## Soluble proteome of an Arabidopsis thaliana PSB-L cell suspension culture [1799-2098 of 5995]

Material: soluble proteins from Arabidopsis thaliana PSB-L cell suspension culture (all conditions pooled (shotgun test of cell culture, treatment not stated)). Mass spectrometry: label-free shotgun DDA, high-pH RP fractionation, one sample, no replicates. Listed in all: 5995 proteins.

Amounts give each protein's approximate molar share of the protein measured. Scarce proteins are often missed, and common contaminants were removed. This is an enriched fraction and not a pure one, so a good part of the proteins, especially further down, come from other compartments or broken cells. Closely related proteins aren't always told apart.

| gene | description | amount (ppm) |
| --- | --- | --- |
| ASNAP2 | Alpha-soluble NSF attachment protein 2 | 69 |
| FOLD1 | Bifunctional protein FolD 1, mitochondrial | 69 |
| At3g21140 | Pyridoxamine 5'-phosphate oxidase family protein | 69 |
| At2g33255 | Haloacid dehalogenase-like hydrolase domain-containing protein At2g33255 | 69 |
| RH35 | DEAD-box ATP-dependent RNA helicase 35 | 69 |
| SUMO2 | Small ubiquitin-related modifier 2 | 69 |
| SR34 | Serine/arginine-rich-splicing factor SR34 | 69 |
| CHL | Chloroplastic lipocalin | 68 |
| At4g13720 | Inosine triphosphate pyrophosphatase | 68 |
| At4g12130 | Putative transferase At4g12130, mitochondrial | 68 |
| NOB1 | RNA-binding NOB1-like protein | 68 |
| PDE331 | Expressed protein | 68 |
| FREE1 | Protein FREE1 | 68 |
| CTU2 | Cytoplasmic tRNA 2-thiolation protein 2 | 68 |
| VAC14 | Protein VAC14 homolog | 68 |
| WDR26 | WD repeat-containing protein 26 homolog | 68 |
| At2g04740 | BTB/POZ domain-containing protein At2g04740 | 68 |
| KDSB | 3-deoxy-manno-octulosonate cytidylyltransferase, mitochondrial | 68 |
| KIN10 | SNF1-related protein kinase catalytic subunit alpha KIN10 | 68 |
| LACS8 | Long chain acyl-CoA synthetase 8 | 68 |
| SPR1 | Protein SPIRAL1 | 68 |
| EDD1 | Glycine--tRNA ligase, chloroplastic/mitochondrial 2 | 68 |
| TOZ | Protein TORMOZ EMBRYO DEFECTIVE | 68 |
| PDIL1-1 | Protein disulfide isomerase-like 1-1 | 68 |
| RH28 | DEAD-box ATP-dependent RNA helicase 28 | 68 |
| RPS25E/RPS25A | Small ribosomal subunit protein eS25w | 68 |
| At1g65220 | ARM repeat superfamily protein | 67 |
| At5g45170 | At5g45170 | 67 |
| EPSIN2 | Clathrin interactor EPSIN 2 | 67 |
| CLPR4 | ATP-dependent Clp protease proteolytic subunit-related protein 4, chloroplastic | 67 |
| FIP37 | FKBP12-interacting protein of 37 kDa | 67 |
| GLYK | D-glycerate 3-kinase, chloroplastic | 67 |
| VLN2 | Villin-2 | 67 |
| PDCD5 | At1g29850/F1N18_19 | 67 |
| At1g22410 | Phospho-2-dehydro-3-deoxyheptonate aldolase | 67 |
| ILR1 | IAA-amino acid hydrolase ILR1 | 67 |
| At3g18940 | Proteasome assembly chaperone 2 | 67 |
| BPL2 | Putative splicing regulatory protein | 67 |
| SUFE1 | SufE-like protein 1, chloroplastic/mitochondrial | 67 |
| SSB2 | Nucleic acid-binding, OB-fold-like protein | 67 |
| At5g15810 | tRNA (guanine(26)-N(2))-dimethyltransferase 1 | 67 |
| PUX1 | Plant UBX domain-containing protein 1 | 66 |
| ERF114 | Ethylene-responsive transcription factor ERF114 | 66 |
| ERF1-2 | Eukaryotic peptide chain release factor subunit 1-2 | 66 |
| FPGS1 | Folylpolyglutamate synthase | 66 |
| TTG1 | Protein TRANSPARENT TESTA GLABRA 1 | 66 |
| PLP3A | Thioredoxin domain-containing protein PLP3A | 66 |
| At2g23120 | Expressed protein | 66 |
| BCDH BETA1 | 2-oxoisovalerate dehydrogenase subunit beta 1, mitochondrial | 66 |
| MXC9.20 | Octanoyltransferase | 66 |
| PAB | Protein IN CHLOROPLAST ATPASE BIOGENESIS, chloroplastic | 66 |
| At3g04820 | Pseudouridine synthase family protein | 66 |
| BSL3 | Serine/threonine-protein phosphatase BSL3 | 66 |
| At1g36730 | Probable eukaryotic translation initiation factor 5-1 | 66 |
| CDC5 | Cell division cycle 5-like protein | 66 |
| THAL | Protein THALLO | 66 |
| CBBY | CBBY-like protein | 66 |
| RPA3A | Replication protein A 14 kDa subunit A | 65 |
| At1g06650 | 1-aminocyclopropane-1-carboxylate oxidase homolog 3 | 65 |
| At1g25211/At1g25150/At1g25055/… | F-box/kelch-repeat protein At1g25211 | 65 |
| VPS32.2 | Vacuolar protein sorting-associated protein 32 homolog 2 | 65 |
| MUP24.1 | Threonylcarbamoyl-AMP synthase | 65 |
| At3g58470 | Protein-lysine N-methyltransferase At3g58470 | 65 |
| At1g23280 | Protein MAK16 homolog | 65 |
| CLPT1 | ATP-dependent Clp protease ATP-binding subunit CLPT1, chloroplastic | 65 |
| ABCF1 | ABC transporter F family member 1 | 65 |
| TRAPPC2 | SNARE-like superfamily protein | 65 |
| PUX4 | Plant UBX domain-containing protein 4 | 65 |
| At4g33640 | Costars family protein At4g33640 | 65 |
| At5g38890 | At5g38890 | 65 |
| PP16-2 | 16 kDa phloem protein 2 | 65 |
| GC5 | Golgin candidate 5 | 64 |
| At4g18930 | Cyclic phosphodiesterase | 64 |
| IDN2 | Protein INVOLVED IN DE NOVO 2 | 64 |
| F23O10.17 | At1g69250 | 64 |
| RPL19C | Large ribosomal subunit protein eL19y | 64 |
| At3g49470 | Nascent polypeptide-associated complex subunit alpha-like protein 2 | 64 |
| At5g02050 | At5g02050 | 64 |
| PAP2 | Probable plastid-lipid-associated protein 2, chloroplastic | 64 |
| At1g70190 | F20P5.9 protein | 64 |
| MSRA1 | Peptide methionine sulfoxide reductase A1 | 64 |
| SAD2 | Importin beta-like SAD2 | 64 |
| KELP | RNA polymerase II transcriptional coactivator KELP | 64 |
| LSM7 | Sm-like protein LSM7 | 64 |
| BCA4 | Beta carbonic anhydrase 4 | 64 |
| HAG3 | Elongator complex protein 3 | 64 |
| AXS1 | UDP-D-apiose/UDP-D-xylose synthase 1 | 64 |
| MSF3.10 | protein-synthesizing GTPase | 64 |
| GDPDL4 | Glycerophosphodiester phosphodiesterase GDPDL4 | 64 |
| At4g18810 | At4g18810 | 64 |
| At3g18760 | Translation elongation factor EF1B/ribosomal protein S6 family protein | 64 |
| AIG2C | Protein AIG2 C | 64 |
| At2g35920 | DExH-box ATP-dependent RNA helicase DExH1 | 63 |
| PATL6 | Patellin-6 | 63 |
| PTEN2A | Phosphatidylinositol 3,4,5-trisphosphate 3-phosphatase and protein-tyrosine-phosphatase PTEN2A | 63 |
| VPS51 | Vacuolar protein sorting-associated protein 51 homolog | 63 |
| RH34 | DEAD-box ATP-dependent RNA helicase 34 | 63 |
| PAP13 | Probable plastid-lipid-associated protein 13, chloroplastic | 63 |
| URT1 | UTP:RNA uridylyltransferase 1 | 63 |
| atpB | ATP synthase subunit beta, chloroplastic | 63 |
| HDA19 | Histone deacetylase 19 | 63 |
| MPP10 | M phase phosphoprotein 10 | 63 |
| MFC16.13 | Small nuclear ribonucleoprotein-associated protein | 63 |
| DL4585C | Poly(U)-specific endoribonuclease-B protein | 63 |
| AIP1-2 | Actin-interacting protein 1-2 | 63 |
| B''ALPHA | Serine/threonine protein phosphatase 2A regulatory subunit B''alpha | 63 |
| At1g55980 | FAD/NAD(P)-binding oxidoreductase family protein | 63 |
| TRM6 | tRNA (adenine(58)-N(1))-methyltransferase non-catalytic subunit TRM6 | 63 |
| At3g03920 | Putative H/ACA ribonucleoprotein complex subunit 1-like protein 1 | 63 |
| At1g24240 | At1g24240/F3I6_17 | 62 |
| CLPT2 | ATP-dependent Clp protease ATP-binding subunit CLPT2, chloroplastic | 62 |
| FAHD2 | Oxaloacetate tautomerase FAHD2, mitochondrial | 62 |
| At5g67220 | tRNA-dihydrouridine(16/17) synthase [NAD(P)(+)] | 62 |
| RPA2A | Replication protein A 32 kDa subunit A | 62 |
| MKP11.12 | Protein prenylyltransferase superfamily protein | 62 |
| PDIL2-3 | Protein disulfide-isomerase 2-3 | 62 |
| CEL3 | Endoglucanase 9 | 62 |
| At5g03370 | acylphosphatase | 62 |
| MZN1.18 | HSP20-like chaperones superfamily protein | 62 |
| At1g72340 | Translation initiation factor eIF2B subunit alpha | 62 |
| At1g74530 | At1g74530 | 62 |
| RPP2B | Large ribosomal subunit protein P2y | 62 |
| At3g28700 | Protein arginine methyltransferase NDUFAF7 | 62 |
| RPL27C | Large ribosomal subunit protein eL27x | 62 |
| HLP1 | RNA-binding (RRM/RBD/RNP motifs) family protein | 62 |
| RRP5 | rRNA biogenesis protein RRP5 | 62 |
| At1g26170 | ARM repeat superfamily protein | 62 |
| NUG2 | Nuclear/nucleolar GTPase 2 | 62 |
| TOPTELOMERE.1 | AT5G01010 protein | 62 |
| FBA2 | Fructose-bisphosphate aldolase 2, chloroplastic | 61 |
| At2g35820 | At2g35820 | 61 |
| NUDT26 | Nudix hydrolase 26, chloroplastic | 61 |
| QCR7-2 | Cytochrome b-c1 complex subunit 7-2, mitochondrial | 61 |
| RBG6 | Small ribosomal subunit protein mS86 | 61 |
| At5g25770 | Alpha/beta-Hydrolases superfamily protein | 61 |
| PUX10 | Plant UBX domain-containing protein 10 | 61 |
| ABC1 | Protein ABC transporter 1, mitochondrial | 61 |
| At4g13200 | Uncharacterized protein At4g13200, chloroplastic | 61 |
| At1g50570 | At1g50570 | 61 |
| CB5-A | Cytochrome b5 isoform A | 61 |
| SEC23E | Protein transport protein SEC23 E | 61 |
| At4g18593 | Probable inactive dual specificity protein phosphatase-like At4g18593 | 60 |
| GALAK | Galacturonokinase | 60 |
| At5g12100 | Pentatricopeptide repeat-containing protein At5g12100, mitochondrial | 60 |
| At4g08960 | Serine/threonine-protein phosphatase 2A activator | 60 |
| HDG6 | Homeobox-leucine zipper protein HDG6 | 60 |
| At5g22100 | Probable RNA 3'-terminal phosphate cyclase-like protein | 60 |
| MCM5 | DNA replication licensing factor MCM5 | 60 |
| PRP19A | Pre-mRNA-processing factor 19 homolog 1 | 60 |
| At2g31240 | Putative kinesin light chain | 60 |
| PHB1 | Prohibitin-1, mitochondrial | 60 |
| TTL | Uric acid degradation bifunctional protein TTL | 60 |
| LIP1 | Lipoyl synthase, mitochondrial | 60 |
| T5L19.180 | Protein phosphatase methylesterase 1 | 60 |
| PUB1 | Probable ubiquitin conjugation factor E4 | 60 |
| At3g46100 | Histidine--tRNA ligase, chloroplastic/mitochondrial | 60 |
| HPR3 | Glyoxylate/hydroxypyruvate reductase HPR3 | 60 |
| FDM1 | Factor of DNA methylation 1 | 60 |
| BAM1 | Beta-amylase 1, chloroplastic | 60 |
| TIP41L | TIP41-like protein | 60 |
| At5g15750 | U3 small nucleolar ribonucleoprotein protein IMP3 | 60 |
| AIG2LC | AIG2-like protein C | 59 |
| VDAC2 | Mitochondrial outer membrane protein porin 2 | 59 |
| LRR1 | Leucine-rich repeat protein 1 | 59 |
| NUDT7 | Nudix hydrolase 7 | 59 |
| TKPR2 | Tetraketide alpha-pyrone reductase 2 | 59 |
| AGD9 | Probable ADP-ribosylation factor GTPase-activating protein AGD9 | 59 |
| JMJ30 | Lysine-specific demethylase JMJ30 | 59 |
| TIF3B1 | Eukaryotic translation initiation factor 3 subunit B | 59 |
| At4g22390 | F-box protein At4g22390 | 59 |
| PRP39-1 | Pre-mRNA-processing factor 39-1 | 59 |
| At1g30070 | Calcyclin-binding protein | 59 |
| At2g25910 | 3'-5' exonuclease domain-containing protein / K homology domain-containing protein / KH domain-containing protein | 59 |
| At1g15200 | Protein-protein interaction regulator family protein | 59 |
| SDR2b | Short-chain dehydrogenase/reductase 2b | 59 |
| At1g11360 | AT1G11360 protein | 59 |
| 4CLL9 | 4-coumarate--CoA ligase-like 9 | 59 |
| At4g28830 | Methyltransferase-like protein 5 | 59 |
| EMB1067 | 2'-phosphotransferase | 59 |
| APE1L | DNA-(apurinic or apyrimidinic site) endonuclease | 58 |
| JMJ21 | Lysine-specific demethylase JMJ21 | 58 |
| PAP26 | Bifunctional purple acid phosphatase 26 | 58 |
| CLPB4 | Chaperone protein ClpB4, mitochondrial | 58 |
| At4g33400 | Dem-like protein | 58 |
| At2g38610 | KH domain-containing protein At2g38610 | 58 |
| XRN3 | 5'-3' exoribonuclease 3 | 58 |
| PMAT1 | Phenolic glucoside malonyltransferase 1 | 58 |
| DWA2 | WD repeat-containing protein DWA2 | 58 |
| G6PD3 | Glucose-6-phosphate 1-dehydrogenase 3, chloroplastic | 58 |
| At1g24610 | F21J9.27 | 58 |
| PRA1B4 | PRA1 family protein B4 | 58 |
| AKHSDH2 | Bifunctional aspartokinase/homoserine dehydrogenase 2, chloroplastic | 58 |
| At5g48840 | Pantoate--beta-alanine ligase | 58 |
| At4g13180 | AT4g13180/F17N18_70 | 58 |
| JAR1 | Jasmonoyl--L-amino acid synthetase JAR1 | 58 |
| At1g51730 | Ubiquitin-conjugating enzyme family protein | 58 |
| PEX5 | Peroxisome biogenesis protein 5 | 57 |
| UBP1C | Oligouridylate-binding protein 1C | 57 |
| RH39 | DEAD-box ATP-dependent RNA helicase 39 | 57 |
| MED18 | Mediator of RNA polymerase II transcription subunit 18 | 57 |
| At5g27450 | Mevalonate kinase | 57 |
| At1g67280 | Probable lactoylglutathione lyase, chloroplastic | 57 |
| PAF2 | Proteasome subunit alpha type-1-B | 57 |
| At5g06590 | Uncharacterized protein At5g06590 | 57 |
| RPL19B | Large ribosomal subunit protein eL19z | 57 |
| RPS19C | Small ribosomal subunit protein eS19x | 57 |
| SDHAF2 | Succinate dehydrogenase assembly factor 2, mitochondrial | 57 |
| ASB1 | Anthranilate synthase beta subunit 1, chloroplastic | 57 |
| SOUL-1 | SOUL heme-binding family protein | 57 |
| MJE7.7 | FAD-dependent oxidoreductase domain-containing protein 1 | 57 |
| At3g17770 | At3g17770 | 57 |
| T1B9.26 | PPPDE putative thiol peptidase family protein | 57 |
| At4g03120 | U1 small nuclear ribonucleoprotein C | 57 |
| AHA2 | ATPase 2, plasma membrane-type | 57 |
| SSP5 | At5g11860 | 57 |
| At5g09390 | CD2-binding protein-like protein | 57 |
| MPC4 | Mitochondrial pyruvate carrier 4 | 57 |
| At2g46290 | Eukaryotic translation initiation factor 3 subunit I | 57 |
| CYP18-2 | Peptidyl-prolyl cis-trans isomerase CYP18-2 | 57 |
| HEXO1 | Beta-hexosaminidase 1 | 57 |
| CP29B | RNA-binding protein CP29B, chloroplastic | 57 |
| ABCI21 | ABC transporter I family member 21 | 57 |
| SKIP | SNW/SKI-interacting protein | 57 |
| T1G12.2 | Metal-dependent protein hydrolase | 56 |
| At4g38890 | tRNA-dihydrouridine(47) synthase [NAD(P)(+)]-like | 56 |
| CDC48E | Cell division control protein 48 homolog E | 56 |
| DPE1 | 4-alpha-glucanotransferase DPE1, chloroplastic/amyloplastic | 56 |
| BCAT5 | Branched-chain-amino-acid aminotransferase 5, chloroplastic | 56 |
| F1P2.110 | Alpha/beta-Hydrolases superfamily protein | 56 |
| CSN6B | COP9 signalosome complex subunit 6b | 56 |
| NAPRT2 | Nicotinate phosphoribosyltransferase 2 | 56 |
| At3g48440 | Zinc finger CCCH domain-containing protein 43 | 56 |
| CLPP6 | ATP-dependent Clp protease proteolytic subunit 6, chloroplastic | 56 |
| At1g14710 | Hydroxyproline-rich glycoprotein family protein | 56 |
| HSP17.6 | 17.6 kDa class II heat shock protein | 56 |
| AGO5 | Protein argonaute 5 | 56 |
| VAMP721 | Vesicle-associated membrane protein 721 | 56 |
| MRF2 | MA3 DOMAIN-CONTAINING TRANSLATION REGULATORY FACTOR 2 | 56 |
| PYD2 | Dihydropyrimidinase | 56 |
| SMD1B | Small nuclear ribonucleoprotein SmD1b | 55 |
| At1g09290 | Uncharacterized protein At1g09290 | 55 |
| At5g19050 | Alpha/beta-Hydrolases superfamily protein | 55 |
| At1g33680 | KH domain-containing protein | 55 |
| AOX1A/AOX1C | Ubiquinol oxidase 1a, mitochondrial | 55 |
| ECT4 | YTH domain-containing protein ECT4 | 55 |
| CYCH1-1 | Cyclin-H1-1 | 55 |
| THY-1 | Bifunctional dihydrofolate reductase-thymidylate synthase 1 | 55 |
| ACP2 | Acyl carrier protein 2, chloroplastic | 55 |
| AAO2 | Indole-3-acetaldehyde oxidase | 55 |
| PRL1 | Protein pleiotropic regulatory locus 1 | 55 |
| At4g35360 | At4g35360/F23E12_80 | 55 |
| CP33C | RNA-binding (RRM/RBD/RNP motifs) family protein | 55 |
| PFD6 | Prefoldin subunit 6 | 55 |
| KIN5C | Kinesin-like protein KIN-5C | 55 |
| TPS11 | Probable alpha,alpha-trehalose-phosphate synthase [UDP-forming] 11 | 55 |
| MCM6 | DNA replication licensing factor MCM6 | 55 |
| ACLB-2 | ATP-citrate synthase beta chain protein 2 | 55 |
| At4g29680 | Alkaline-phosphatase-like family protein | 55 |
| WHY3 | Single-stranded DNA-binding protein WHY3, chloroplastic | 55 |
| EXA1 | Protein ESSENTIAL FOR POTEXVIRUS ACCUMULATION 1 | 55 |
| TTM3 | Triphosphate tunnel metalloenzyme 3 | 55 |
| DMS3 | Protein DEFECTIVE IN MERISTEM SILENCING 3 | 55 |
| PFP-BETA2 | Pyrophosphate--fructose 6-phosphate 1-phosphotransferase subunit beta 2 | 55 |
| RABG3F | Ras-related protein RABG3f | 55 |
| At5g39840 | DExH-box ATP-dependent RNA helicase DExH18, mitochondrial | 55 |
| LACS7 | Long chain acyl-CoA synthetase 7, peroxisomal | 55 |
| COX6B-1 | Cytochrome c oxidase subunit 6b-1 | 54 |
| At5g01230 | Putative tRNA (cytidine(32)/guanosine(34)-2-O)-methyltransferase | 54 |
| ZCW7 | ZCW7 | 54 |
| At2g03640 | At2g03640 | 54 |
| ACX4 | Acyl-coenzyme A oxidase 4, peroxisomal | 54 |
| RABA2A | Ras-related protein RABA2a | 54 |
| ALY1 | THO complex subunit 4A | 54 |
| GGCT2;3 | Gamma-glutamylcyclotransferase 2-3 | 54 |
| At1g56700 | At1g56700 | 54 |
| RTNLB3 | Reticulon-like protein B3 | 54 |
| RH12 | DEAD-box ATP-dependent RNA helicase 12 | 54 |
| NFS2 | Cysteine desulfurase 1, chloroplastic | 54 |
| HSP70-16 | Heat shock 70 kDa protein 16 | 54 |
| RPL4 | Large ribosomal subunit protein uL4c | 53 |
| EMB2731 | ER membrane protein complex subunit 8/9 homolog | 53 |
| At1g17710 | Inorganic pyrophosphatase 2 | 53 |
| At2g26780 | ARM repeat superfamily protein | 53 |
| YIP4B | Protein YIP4b | 53 |
| CSP4 | Cold shock domain-containing protein 4 | 53 |
| RFC4 | Replication factor C subunit 4 | 53 |
| At3g03570 | Signal transducer, putative (DUF3550/UPF0682) | 53 |
| ATGLSA2 | Cell division related protein-like | 53 |
| CSI1 | Protein CELLULOSE SYNTHASE INTERACTIVE 1 | 53 |
| CDKB2-1 | Cyclin-dependent kinase B2-1 | 53 |
| SPT16 | FACT complex subunit SPT16 | 53 |
| At3g23620 | Ribosome production factor 2 homolog | 53 |
| MSN9.9 | At5g40190 | 53 |
| At1g12230 | transaldolase | 53 |
| FMOGS-OX5 | Flavin-containing monooxygenase FMO GS-OX5 | 53 |
| AARE | Acylamino-acid-releasing enzyme | 53 |
| MSR2 | Protein MANNAN SYNTHESIS-RELATED 2 | 53 |
| FATA | Oleoyl-acyl carrier protein thioesterase 1, chloroplastic | 53 |
| MAC12.6 | U5 small nuclear ribonucleoprotein TSSC4 | 53 |
| At1g64760 | Glucan endo-1,3-beta-glucosidase 8 | 53 |